DG 18:1_19:1

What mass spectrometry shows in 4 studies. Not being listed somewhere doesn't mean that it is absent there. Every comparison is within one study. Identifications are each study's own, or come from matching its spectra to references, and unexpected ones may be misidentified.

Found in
* Abram cells (Canis lupus familiaris): 1 study
* Angus cells (Canis lupus familiaris): 1 study
* Bliley cells (Canis lupus familiaris): 1 study
* C2 cells (Canis lupus familiaris): 1 study
* CML10C2 cells (Canis lupus familiaris): 1 study
* CML6M cells (Canis lupus familiaris): 1 study
* CMT12 cells (Canis lupus familiaris): 1 study
* CMT27 cells (Canis lupus familiaris): 1 study
* CTAC cells (Canis lupus familiaris): 1 study
* Cindy-HSA cells (Canis lupus familiaris): 1 study
* D17 cells (Canis lupus familiaris): 1 study
* DH82 cells (Canis lupus familiaris): 1 study
* Den-HSA cells (Canis lupus familiaris): 1 study
* Gracie cells (Canis lupus familiaris): 1 study
* HMPOS cells (Canis lupus familiaris): 1 study
* Jones cells (Canis lupus familiaris): 1 study
* Kinsey cells (Canis lupus familiaris): 1 study
* McKinley cells (Canis lupus familiaris): 1 study
* Moresco cells (Canis lupus familiaris): 1 study
* Nike cells (Canis lupus familiaris): 1 study
* OS24 cells (Canis lupus familiaris): 1 study
* OSA8 cells (Canis lupus familiaris): 1 study
* PARKS cells (Canis lupus familiaris): 1 study
* SB cells (Canis lupus familiaris): 1 study
* STSA-1 cells (Canis lupus familiaris): 1 study
* Tyler1 cells (Canis lupus familiaris): 1 study
* Tyler2 cells (Canis lupus familiaris): 1 study
* Yamane cells (Canis lupus familiaris): 1 study
* subcutaneous adipose tissue (Homo sapiens): 1 study
* visceral adipose tissue (Homo sapiens): 1 study
* MIA PaCa-2 cells (Homo sapiens): 1 study
* PANC-1 cells (Homo sapiens): 1 study
* adrenal gland (Mus musculus): 1 study
* white adipose tissue (Mus musculus): 1 study